Proximity-labelled neighbours of ATG9A compared with those of synaptophysin in green monkey COS7 cells

Human ATG9A and synaptophysin were each fused to the biotinylating enzyme miniTurboID and expressed in COS7 cells, a fibroblast-like line from African green monkey kidney. In these cells the two proteins sit on separate populations of small vesicles. After a 15-minute biotin pulse, labelled proteins were captured on streptavidin beads, and the two baits were compared to find proteins preferentially near one type of vesicle or the other.

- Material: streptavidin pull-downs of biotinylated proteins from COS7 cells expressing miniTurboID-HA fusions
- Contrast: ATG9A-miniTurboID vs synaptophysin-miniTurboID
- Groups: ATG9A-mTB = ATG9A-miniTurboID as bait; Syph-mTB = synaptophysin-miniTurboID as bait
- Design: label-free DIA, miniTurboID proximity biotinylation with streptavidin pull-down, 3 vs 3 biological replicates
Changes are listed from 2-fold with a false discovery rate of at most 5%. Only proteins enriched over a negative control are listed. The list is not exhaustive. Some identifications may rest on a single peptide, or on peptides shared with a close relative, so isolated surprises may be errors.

Of 4442 proteins compared, 74 were higher and 236 lower in “ATG9A-mTB” than in “Syph-mTB”.

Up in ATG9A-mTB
- TEPSIN (TEPSIN adaptor related protein complex 4 accessory protein) [7.3-fold]
- NT5E (Ecto-5'-nucleotidase) [6.4-fold]
- RUSC2 (Uncharacterized protein) [6.1-fold]
- AP4M1 (AP-4 complex subunit mu-1) [5.8-fold]
- AP4B1 (AP complex subunit beta) [5.6-fold]
- ATG13 (Autophagy-related protein 13) [5-fold]
- TECR (Very-long-chain enoyl-CoA reductase) [4.7-fold]
- ULK1 (Non-specific serine/threonine protein kinase) [4.6-fold]
- UBA6 (UBA_e1_C domain-containing protein) [4.5-fold]
- TRIP6 (Uncharacterized protein) [4.3-fold]
- RB1CC1 (ATG11 domain-containing protein) [4.2-fold]
- AP4E1 (AP-4 complex subunit epsilon) [4-fold]
- PAN2 (PAN2-PAN3 deadenylation complex catalytic subunit PAN2) [3.9-fold]
- FIG4 (SAC domain-containing protein) [3.7-fold]
- DNAJC19 (J domain-containing protein) [3.6-fold]
- CHPF (Hexosyltransferase) [3.6-fold]
- MTG2 (Uncharacterized protein) [3.5-fold]
- TPM1 (Tropomyosin 1) [3.5-fold]
- NUDC (Nuclear distribution protein C homolog) [3.2-fold]
- ATN1 (Uncharacterized protein) [3.2-fold]
- MDK (Midkine) [3.2-fold]
- FAM91A1 (Uncharacterized protein) [3.2-fold]
- SNRNP27 (U4/U6.U5 small nuclear ribonucleoprotein 27 kDa protein) [3.1-fold]
- WDR11 (Uncharacterized protein) [3.1-fold]
- WDCP (WD repeat and coiled-coil-containing protein) [3.1-fold]
- TPM2 (Uncharacterized protein) [3.1-fold]
- TPM3 (Tropomyosin 3) [3.1-fold]
- MCCC1 (Uncharacterized protein) [3.1-fold]
- GNG12 (Guanine nucleotide-binding protein subunit gamma) [3.1-fold]
- ARGLU1 (Arginine and glutamate rich 1) [3-fold]
- VAC14 (Protein VAC14 homolog) [3-fold]
- DIXDC1 (Uncharacterized protein) [2.9-fold]
- WDR47 (Uncharacterized protein) [2.9-fold]
- CLTA (Clathrin light chain) [2.8-fold]
- IDH2 (Isocitrate dehydrogenase) [2.8-fold]
- CETN3 (Uncharacterized protein) [2.8-fold]
- MYO5A (Myosin VA) [2.7-fold]
- SNU13 (Ribonucloprotein) [2.7-fold]
- CARD6 (CARD domain-containing protein) [2.7-fold]
- ZFYVE9 (Zinc finger FYVE domain-containing protein) [2.7-fold]
- LUC7L2 (Uncharacterized protein) [2.7-fold]
- EPN2 (ENTH domain-containing protein) [2.6-fold]
- ELOF1 (Transcription elongation factor 1 homolog) [2.6-fold]
- CCT7 (T-complex protein 1 subunit eta) [2.6-fold]
- PAN3 (PAN2-PAN3 deadenylation complex subunit PAN3) [2.5-fold]
- TCP1 (CCT-alpha) [2.5-fold]
- TTLL5 (Uncharacterized protein) [2.4-fold]
- RP9 (Uncharacterized protein) [2.4-fold]
- PIKFYVE (1-phosphatidylinositol-3-phosphate 5-kinase) [2.4-fold]
- HAS1 (Hyaluronan synthase 1) [2.4-fold]
- CCT4 (T-complex protein 1 subunit delta) [2.4-fold]
- HPS5 (Hermansky-Pudlak syndrome 5 protein homolog) [2.3-fold]
- A0A0D9SDP0 (EF-hand domain-containing protein) [2.3-fold]
- CCT5 (CCT-epsilon) [2.3-fold]
- CCT6A (Chaperonin containing TCP1 subunit 6A) [2.3-fold]
- CLTC (Clathrin heavy chain) [2.3-fold]
- ZFYVE16 (FYVE-type domain-containing protein) [2.3-fold]
- ANAPC5 (Anaphase-promoting complex subunit 5) [2.3-fold]
- CLTCL1 (Clathrin heavy chain) [2.2-fold]
- CLTB (Clathrin light chain) [2.2-fold]
- EFCAB7 (EF-hand domain-containing protein) [2.2-fold]
- CCT2 (CCT-beta) [2.2-fold]
- PALM (Uncharacterized protein) [2.2-fold]
- DNAJA3 (DnaJ heat shock protein family (Hsp40) member A3) [2.2-fold]
- MAPK8IP3 (Uncharacterized protein) [2.2-fold]
- BMP2K (BMP2 inducible kinase) [2.1-fold]
- A0A0D9QVG8 (Rho guanine nucleotide exchange factor 38) [2.1-fold]
- GNAS (Guanine nucleotide-binding protein G(s) subunit alpha) [2.1-fold]
- CCT3 (T-complex protein 1 subunit gamma) [2.1-fold]
- OXSR1 (Non-specific serine/threonine protein kinase) [2.1-fold]
- TXNDC9 (Thioredoxin domain containing 9) [2.1-fold]
- MYH14 (Myosin heavy chain 14) [2.1-fold]
- CENPJ (Centrosomal P4.1-associated protein) [2-fold]
- DENND1A (UDENN domain-containing protein) [2-fold]

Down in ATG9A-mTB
- RIN3 (Ras and Rab interactor 3) [51-fold]
- HSPA12A (Uncharacterized protein) [11-fold]
- SLC4A7 (Anion exchange protein) [9.2-fold]
- PI4KB (Uncharacterized protein) [9-fold]
- EPB41L2 (Erythrocyte membrane protein band 4.1 like 2) [8.9-fold]
- BIN1 (Bridging integrator 1) [7.7-fold]
- MICALL1 (Uncharacterized protein) [6.9-fold]
- CXADR (CXADR Ig-like cell adhesion molecule) [6.6-fold]
- DZIP1L (C2H2-type domain-containing protein) [6.5-fold]
- ARFIP1 (AH domain-containing protein) [6.1-fold]
- PLSCR3 (Phospholipid scramblase) [6.1-fold]
- RELL1 (RELT like 1) [6-fold]
- TMEM132A (Uncharacterized protein) [6-fold]
- FGD1 (FYVE, RhoGEF and PH domain containing 1) [5.9-fold]
- GAB1 (PH domain-containing protein) [5.7-fold]
- LITAF (LITAF domain-containing protein) [5.7-fold]
- IGSF3 (Uncharacterized protein) [5.6-fold]
- FNBP1 (Uncharacterized protein) [5.5-fold]
- PIP5K1C (PIPK domain-containing protein) [5.3-fold]
- CSPG4 (Uncharacterized protein) [5.3-fold]
- DEPDC1B (Uncharacterized protein) [5.3-fold]
- ATP2B4 (Calcium-transporting ATPase) [5.3-fold]
- FLVCR1 (MFS domain-containing protein) [5.2-fold]
- RAB23 (Uncharacterized protein) [5.2-fold]
- AKTIP (UBC core domain-containing protein) [5.2-fold]
- MARVELD2 (MARVEL domain-containing protein) [5.2-fold]
- NIBAN2 (PH domain-containing protein) [5.1-fold]
- CC2D1B (C2 domain-containing protein) [5.1-fold]
- ITM2B (Integral membrane protein 2) [5-fold]
- DNAJC3 (J domain-containing protein) [4.9-fold]
- ZDHHC20 (Palmitoyltransferase) [4.9-fold]
- EPB41 (Protein 4.1) [4.9-fold]
- EPB41L1 (Erythrocyte membrane protein band 4.1 like 1) [4.8-fold]
- WIPF1 (WH2 domain-containing protein) [4.8-fold]
- A0A0D9R2X9 (ArfGAP with GTPase domain, ankyrin repeat and PH domain 3) [4.7-fold]
- GCC2 (GRIP domain-containing protein) [4.7-fold]
- PACSIN2 (Uncharacterized protein) [4.7-fold]
- NECTIN2 (Uncharacterized protein) [4.7-fold]
- SLC7A5 (Uncharacterized protein) [4.6-fold]
- SGCE (Epsilon-sarcoglycan) [4.6-fold]
- ITGA1 (VWFA domain-containing protein) [4.6-fold]
- SLC30A1 (Uncharacterized protein) [4.5-fold]
- CDC42EP3 (CRIB domain-containing protein) [4.5-fold]
- CLNS1A (Chloride channel, nucleotide sensitive 1A) [4.5-fold]
- DOCK10 (Dedicator of cytokinesis 10) [4.5-fold]
- OSBPL9 (Oxysterol-binding protein) [4.4-fold]
- PLXNA1 (Plexin A1) [4.4-fold]
- NSG1 (Uncharacterized protein) [4.4-fold]
- PODXL (Podocalyxin) [4.3-fold]
- AKAP12 (Uncharacterized protein) [4.3-fold]
- SLC6A15 (Transporter) [4.3-fold]
- SLC12A7 (Uncharacterized protein) [4.3-fold]
- GPRIN1 (GRIN_C domain-containing protein) [4.3-fold]
- WIPF2 (WAS/WASL interacting protein family member 2) [4.3-fold]
- SLC23A2 (Uncharacterized protein) [4.3-fold]
- GPR176 (G protein-coupled receptor 176) [4.2-fold]
- ROR1 (Uncharacterized protein) [4.1-fold]
- DOCK9 (Dedicator of cytokinesis 9) [4.1-fold]
- SLC19A1 (Reduced folate transporter) [4.1-fold]
- AHNAK (AHNAK nucleoprotein) [4-fold]
- CEMIP2 (Hyaluronoglucosaminidase) [4-fold]
- PLEKHG2 (Uncharacterized protein) [4-fold]
- USO1 (General vesicular transport factor p115) [4-fold]
- ROR2 (Uncharacterized protein) [3.9-fold]
- C2CD4C (C2 domain-containing protein) [3.9-fold]
- CCDC8 (Uncharacterized protein) [3.9-fold]
- SLC9A3R1 (Na(+)/H(+) exchange regulatory cofactor NHE-RF) [3.8-fold]
- INPP5B (Phosphoinositide 5-phosphatase) [3.8-fold]
- AHCYL2 (AdoHcyase_NAD domain-containing protein) [3.8-fold]
- FAM171A2 (Family with sequence similarity 171 member A2) [3.8-fold]
- PPL (SH3 domain-containing protein) [3.8-fold]
- STXBP6 (V-SNARE coiled-coil homology domain-containing protein) [3.7-fold]
- PLCD1 (Phosphoinositide phospholipase C) [3.7-fold]
- ITGA3 (Integrin_alpha2 domain-containing protein) [3.7-fold]
- RABGAP1 (Uncharacterized protein) [3.7-fold]
- FERMT2 (Fermitin family member 2) [3.7-fold]
- A0A0D9R8R4 (L27 domain-containing protein) [3.6-fold]
- FGD6 (Uncharacterized protein) [3.6-fold]
- ITGA5 (Integrin_alpha2 domain-containing protein) [3.6-fold]
- ASAP1 (Uncharacterized protein) [3.6-fold]
- SEPTIN7 (Septin) [3.5-fold]
- MPZL1 (Ig-like domain-containing protein) [3.5-fold]
- ADD3 (Aldolase_II domain-containing protein) [3.4-fold]
- STXBP3 (Uncharacterized protein) [3.4-fold]
- WASL (Uncharacterized protein) [3.4-fold]
- SLC29A1 (Uncharacterized protein) [3.3-fold]
- MET (HGF/SF receptor) [3.3-fold]
- PRRC1 (NTPase_I-T domain-containing protein) [3.3-fold]
- FRMD6 (FERM domain-containing protein) [3.3-fold]
- DOCK11 (Dedicator of cytokinesis 11) [3.3-fold]
- PCDH7 (Protocadherin 7) [3.3-fold]
- ITGA6 (Integrin_alpha2 domain-containing protein) [3.2-fold]
- RAB11FIP1 (C2 domain-containing protein) [3.1-fold]
- PKN2 (Protein kinase C) [3.1-fold]
- NDRG1 (N-myc downstream-regulated gene 1 protein) [3.1-fold]
- TJAP1 (Uncharacterized protein) [3.1-fold]
- ARFGEF2 (SEC7 domain-containing protein) [3.1-fold]
- CD151 (Tetraspanin) [3.1-fold]
- SH3D19 (Uncharacterized protein) [3.1-fold]
- CTDSP2 (Protein-serine/threonine phosphatase) [3.1-fold]
- ATP11A (Phospholipid-transporting ATPase) [3-fold]
- FAM171A1 (Uncharacterized protein) [3-fold]
- TPD52L1 (Uncharacterized protein) [3-fold]
- EHD1 (Uncharacterized protein) [3-fold]
- MTMR1 (Phosphatidylinositol-3,5-bisphosphate 3-phosphatase) [2.9-fold]
- EPHA2 (Receptor protein-tyrosine kinase) [2.9-fold]
- ANKRD26 (Uncharacterized protein) [2.9-fold]
- MYOF (Myoferlin) [2.9-fold]
- CLDND1 (Uncharacterized protein) [2.9-fold]
- RIN2 (Uncharacterized protein) [2.9-fold]
- AHCYL1 (AdoHcyase_NAD domain-containing protein) [2.9-fold]
- MINK1 (Uncharacterized protein) [2.9-fold]
- STEAP3 (Uncharacterized protein) [2.9-fold]
- VAMP3 (V-SNARE coiled-coil homology domain-containing protein) [2.9-fold]
- PLCB3 (1-phosphatidylinositol 4,5-bisphosphate phosphodiesterase) [2.8-fold]
- EHD3 (Uncharacterized protein) [2.8-fold]
- SNAP29 (t-SNARE coiled-coil homology domain-containing protein) [2.8-fold]
- SNAP23 (Synaptosomal-associated protein) [2.8-fold]
- ARFGEF1 (SEC7 domain-containing protein) [2.8-fold]
- TBC1D14 (Rab-GAP TBC domain-containing protein) [2.8-fold]
- PARD6B (Uncharacterized protein) [2.8-fold]
- VAMP8 (V-SNARE coiled-coil homology domain-containing protein) [2.8-fold]
- GPRC5C (G_PROTEIN_RECEP_F3_4 domain-containing protein) [2.8-fold]
- BMPR2 (Receptor protein serine/threonine kinase) [2.8-fold]
- SBF1 (Uncharacterized protein) [2.7-fold]
- FBXO16 (F-box protein 16) [2.7-fold]
- A0A0D9RNT2 (ZZ-type domain-containing protein) [2.7-fold]
- A0A0D9R114 (Ubiquitinyl hydrolase 1) [2.7-fold]
- MARCKS (Uncharacterized protein) [2.7-fold]
- TAGLN (Transgelin) [2.7-fold]
- ERBB2 (Receptor protein-tyrosine kinase) [2.6-fold]
- EHD4 (Uncharacterized protein) [2.6-fold]
- PACS1 (Uncharacterized protein) [2.6-fold]
- SCHIP1 (SCHIP-1 domain-containing protein) [2.6-fold]
- TENM3 (Teneurin transmembrane protein 3) [2.6-fold]
- CARMIL1 (Capping protein regulator and myosin 1 linker 1) [2.6-fold]
- SH3KBP1 (SH3 domain containing kinase binding protein 1) [2.6-fold]
- FERMT1 (PH domain-containing protein) [2.6-fold]
- RALGAPB (Rap-GAP domain-containing protein) [2.6-fold]
- SNX6 (Vps5 domain-containing protein) [2.6-fold]
- SEPTIN9 (Septin 9) [2.6-fold]
- USP31 (Ubiquitin specific peptidase 31) [2.5-fold]
- FER (Tyrosine-protein kinase) [2.5-fold]
- SLC3A2 (Solute carrier family 3 member 2) [2.5-fold]
- TPD52L2 (TPD52 like 2) [2.5-fold]
- SNAPIN (SNARE-associated protein Snapin) [2.5-fold]
- EXOC6 (Exocyst complex component) [2.5-fold]
- PTPN13 (Uncharacterized protein) [2.5-fold]
- LGALS3BP (Galectin-3-binding protein) [2.5-fold]
- TRAPPC11 (Trafficking protein particle complex subunit 11) [2.5-fold]
- ZDHHC5 (Palmitoyltransferase) [2.5-fold]
- ACAP2 (ArfGAP with coiled-coil, ankyrin repeat and PH domains 2) [2.5-fold]
- ITGA2 (Integrin subunit alpha 2) [2.5-fold]
- SLCO4A1 (Solute carrier organic anion transporter family member) [2.5-fold]
- SLK (Non-specific serine/threonine protein kinase) [2.4-fold]
- SLC4A4 (Anion exchange protein) [2.4-fold]
- PLPP2 (acidPPc domain-containing protein) [2.4-fold]
- LRBA (LPS responsive beige-like anchor protein) [2.4-fold]
- LMAN2 (L-type lectin-like domain-containing protein) [2.4-fold]
- TRAPPC12 (Uncharacterized protein) [2.4-fold]
- DIAPH2 (Diaphanous related formin 2) [2.4-fold]
- ELFN2 (Uncharacterized protein) [2.4-fold]
- SNX2 (Sorting nexin-2) [2.4-fold]
- INSR (Tyrosine-protein kinase receptor) [2.4-fold]
- RASA3 (Uncharacterized protein) [2.3-fold]
- EPB41L4B (FERM domain-containing protein) [2.3-fold]
- EXOC2 (Exocyst complex component 2) [2.3-fold]
- RPS6KA1 (Ribosomal protein S6 kinase) [2.3-fold]
- ARHGEF10 (DH domain-containing protein) [2.3-fold]
- MAP4K4 (Mitogen-activated protein kinase kinase kinase kinase 4) [2.3-fold]
- RALGAPA1 (Rap-GAP domain-containing protein) [2.3-fold]
- IGF1R (Tyrosine-protein kinase receptor) [2.3-fold]
- ECE1 (Endothelin-converting enzyme 1) [2.3-fold]
- EHBP1 (Uncharacterized protein) [2.3-fold]
- PPFIA1 (Uncharacterized protein) [2.3-fold]
- ARHGAP1 (Rho GTPase activating protein 1) [2.3-fold]
- CDC42EP2 (CRIB domain-containing protein) [2.3-fold]
- MPP6 (Uncharacterized protein) [2.3-fold]
- CASKIN2 (CASK interacting protein 2) [2.3-fold]
- LIN7C (Protein lin-7 homolog) [2.3-fold]
- ABCC5 (Uncharacterized protein) [2.3-fold]
- ARHGAP12 (Uncharacterized protein) [2.3-fold]
- A0A0D9SDK6 (Annexin) [2.3-fold]
- CTNND1 (Uncharacterized protein) [2.2-fold]
- APPL1 (Uncharacterized protein) [2.2-fold]
- ABR (Active breakpoint cluster region-related protein) [2.2-fold]
- OTUD7B (Ubiquitinyl hydrolase 1) [2.2-fold]
- AKAP13 (A-kinase anchoring protein 13) [2.2-fold]
- TRAPPC13 (Trafficking protein particle complex subunit 13) [2.2-fold]
- RASAL2 (RAS protein activator like 2) [2.2-fold]
- SEPTIN8 (Septin) [2.2-fold]
- TRPM4 (Transient receptor potential cation channel subfamily M member 4) [2.2-fold]
- PTPN3 (Tyrosine-protein phosphatase non-receptor type) [2.2-fold]
- ARHGAP10 (Rho GTPase activating protein 10) [2.2-fold]
- SOWAHC (Uncharacterized protein) [2.2-fold]
- HAPLN3 (Uncharacterized protein) [2.2-fold]
- OXR1 (Oxidation resistance 1) [2.2-fold]
- DAAM1 (Uncharacterized protein) [2.2-fold]
- PPFIBP1 (Uncharacterized protein) [2.2-fold]
- CDKL5 (Cyclin dependent kinase like 5) [2.2-fold]
- ADD1 (Aldolase_II domain-containing protein) [2.2-fold]
- NF2 (FERM domain-containing protein) [2.1-fold]
- SEMA4C (Uncharacterized protein) [2.1-fold]
- IFT140 (Uncharacterized protein) [2.1-fold]
- VPS13C (Uncharacterized protein) [2.1-fold]
- DAB2IP (Uncharacterized protein) [2.1-fold]
- PATJ (PATJ crumbs cell polarity complex component) [2.1-fold]
- SLC9A3R2 (Na(+)/H(+) exchange regulatory cofactor NHE-RF) [2.1-fold]
- CD2AP (Uncharacterized protein) [2.1-fold]
- AFDN (Uncharacterized protein) [2.1-fold]
- SLC38A1 (Aa_trans domain-containing protein) [2.1-fold]
- GPRC5A (G protein-coupled receptor class C group 5 member A) [2.1-fold]
- STXBP2 (Uncharacterized protein) [2.1-fold]
- NCKAP1 (Uncharacterized protein) [2.1-fold]
- DYNC1LI2 (Dynein light intermediate chain) [2.1-fold]
- SLC20A1 (Phosphate transporter) [2.1-fold]
- ERBIN (PDZ domain-containing protein) [2.1-fold]
- LLGL1 (LLGL domain-containing protein) [2.1-fold]
- ARHGAP32 (Rho GTPase activating protein 32) [2.1-fold]
- TRAPPC8 (Uncharacterized protein) [2.1-fold]
- SOCS6 (Uncharacterized protein) [2-fold]
- CBL (E3 ubiquitin-protein ligase CBL) [2-fold]
- JPT2 (Jupiter microtubule associated homolog 2) [2-fold]
- PTPN14 (Tyrosine-protein phosphatase non-receptor type) [2-fold]
- CIBAR1 (CBY1 interacting BAR domain containing 1) [2-fold]
- SH3PXD2B (Uncharacterized protein) [2-fold]
- WASF2 (Wiskott-Aldrich syndrome protein family member) [2-fold]
- SEPTIN2 (Septin) [2-fold]
- ARAP1 (Uncharacterized protein) [2-fold]
- DEPDC7 (DEP domain containing 7) [2-fold]
- ARHGAP31 (Rho-GAP domain-containing protein) [2-fold]
- TENM4 (Teneurin transmembrane protein 4) [2-fold]

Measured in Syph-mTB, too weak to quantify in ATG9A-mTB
- TNFSF9 (TNF_2 domain-containing protein) [3/3 replicates]
- SLCO3A1 (Solute carrier organic anion transporter family member) [3/3 replicates]
- ARPP19 (Uncharacterized protein) [3/3 replicates]
- EDF1 (HTH cro/C1-type domain-containing protein) [3/3 replicates]

Proteins favoured near ATG9A include the AP-4 complex with its accessory proteins TEPSIN and RUSC2, the autophagy-initiating ULK1 complex (ULK1, ATG13, RB1CC1), and FIG4 of the PIKfyve complex. Proteins favoured near synaptophysin include BIN1, MICALL1, PIP5K1C and EHD1, which act in endocytosis and membrane recycling.